## Homo sapiens N-acetyllactosaminide beta-1,6-N-acetylglucosaminyl-transferase (GCNT2) [Q8N0V5]

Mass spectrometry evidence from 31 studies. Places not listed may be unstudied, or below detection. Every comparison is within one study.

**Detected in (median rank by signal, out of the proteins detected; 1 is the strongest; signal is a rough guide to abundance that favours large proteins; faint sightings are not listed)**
* induced pluripotent stem cells [#4700 of 8000 (3 studies, 4300 to 6200)]
* MDA-MB-231 cells [#5100 of 9300 (2 studies, 4100 to 6100)]
* LM2 cells [#4500 of 7400 (1 study)]
* MIA PaCa-2 cells [#5600 of 8600 (1 study)]
* trophectoderm-like cells [#5600 of 8600 (1 study)]
* iPSC-derived dopaminergic neurons [#6000 of 8800 (1 study)]

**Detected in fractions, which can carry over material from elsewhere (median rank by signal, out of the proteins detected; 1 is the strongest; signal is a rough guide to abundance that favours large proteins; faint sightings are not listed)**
* MIA PaCa-2 cells, culture medium [#150 of 1100 (1 study)]
* PANC-1 cells, culture medium [#170 of 1200 (1 study)]
* seminal plasma, extracellular vesicles [#160 of 720 (1 study)]
* iPSC-derived cardiomyocytes, culture medium [#370 of 1500 (1 study)]
* MDA-MB-231 cells, culture medium [#830 of 3000 (1 study)]

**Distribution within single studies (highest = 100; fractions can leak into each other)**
* SK-BR-3 cells 100, BT-549 cells 100, HCC1954 cells 94, HCC1937 cells 59, down to MCF7 cells 30
* HCC1419 cells 100, BT-20 cells 83, HCC38 cells 73, HCC1143 cells 67, down to MCF7 cells 41
* fractions of MDA-MB-231 cells: motile vesicles 100, large extracellular vesicles 48, blebbisomes 35, small extracellular vesicles 24

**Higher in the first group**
* cultured human cells | FBL knockdown vs scrambled control, 48 h | 2× (n=3)
* cultured human cells | FBL knockdown vs scrambled control, 96 h | 1.8× (n=3)
* human HT-1080 fibrosarcoma cells | elesclomol with CuCl2 vs vehicle (DMSO) | 1.5× (n=3)
* human HT-1080 fibrosarcoma cells | RSL3 vs vehicle (DMSO) | 1.6× (n=3)
* human NGN3-inducible iPSC-derived neurons (NGN3m line) differentiated in culture | day 1 vs day 0 of doxycycline-induced NGN3 differentiation | 1.6× (n=3)
* culture medium of human kidney PDGFRβ+ mesenchymal cells | TGF-β1 (96 h) vs untreated | 2× (n=3)
* human MDA-MB-231 breast cancer cells | WEHI-092 (6 h) vs DMSO | 28× (n=5)
* conditioned medium of human MIA PaCa-2 cells | MMP15 siRNA vs control siRNA | 1.8× (n=3)
* human U251 glioblastoma cells under continuous temozolomide treatment | temozolomide for 21 days vs untreated | 1.9× (n=5)

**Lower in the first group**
* human A431 epidermoid carcinoma cells | gefitinib (48 h) vs untreated, both with BCL6 siRNA | 1.4× (n=3)
* high-abundance-protein-depleted serum from adult humans | COVID-19 patients vs healthy controls | 1.7× (n=7)
* secreted proteins in conditioned medium of cultured human cells | STM METTL3 inhibitor vs DMSO | 1.4× (n=4)
* human Huh7 hepatoma cells | MERS-CoV infection (24 h) vs mock | 1.5× (n=3)
* human hiPSC-derived Ngn2-induced neurons vs human hiPSCs | Ngn2-induced neurons (18 days) vs hiPSCs | 11× (n=2)
* human iPSC-derived cardiomyocytes | day 60 vs day 5 of maturation, wild type | quantified only in WT day 5 (n=3)
* human iPSC-derived cardiomyocytes | day 60 vs day 5 of maturation, cTnC D65A mutant | quantified only in D65A day 5 (n=3)
* human iPSC-derived endothelial cells vs human induced pluripotent stem cells | iPSC-derived endothelial cells (day 21) vs undifferentiated iPSCs | quantified only in iPSC (n=3)
* human induced pluripotent stem cells differentiated into keratinocytes in culture | day 17 of differentiation vs day 0 | quantified only in Day 0 (n=5)
* human KOLF2.1J iPSCs differentiated into neurons in culture | day 3 of neuronal differentiation vs undifferentiated iPSCs | 1.7× (n=5)
* human KOLF2.1J iPSCs differentiated into neurons in culture | day 7 of neuronal differentiation vs undifferentiated iPSCs | 1.7× (n=5)
* human KOLF2.1J iPSCs differentiated into neurons in culture | day 14 of neuronal differentiation vs undifferentiated iPSCs | quantified only in day 0 (n=5)
* human KOLF2.1J iPSCs differentiated into neurons in culture | day 21 of neuronal differentiation vs undifferentiated iPSCs | 2.9× (n=5)
* early-stage non-small cell lung cancer tumours | squamous cell carcinoma vs adenocarcinoma | 1.5× (n=32)
* early-stage non-small cell lung cancer tumours | large cell neuroendocrine carcinoma vs adenocarcinoma | 1.5× (n=10)
* serum-free culture medium of human MDA-MB-231 breast cancer cells | palbociclib (7 days) vs DMSO | 1.5× (n=3)
* human NCI-H1944 lung adenocarcinoma cells | IFN-γ (48 h) vs no IFN-γ, both with negative control siRNA | 1.7× (n=3)
* human NCI-H1944 lung adenocarcinoma cells | IFN-γ (48 h) vs no IFN-γ, both with PTP4A1 siRNA | 1.6× (n=3)
* human PaTu-8988T pancreatic cancer cells | 5 uM brequinar (24 h) vs DMSO | 1.4× (n=3)
* human naive pluripotent stem cells differentiated in 2D culture toward trophectoderm | 2% DMSO vs N2B27 medium without DMSO | 2.4×

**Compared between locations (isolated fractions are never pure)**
* extracellular vesicles from human MDA-MB-231 breast cancer cells | MoVes vs small EVs | 4.4× higher (n=3)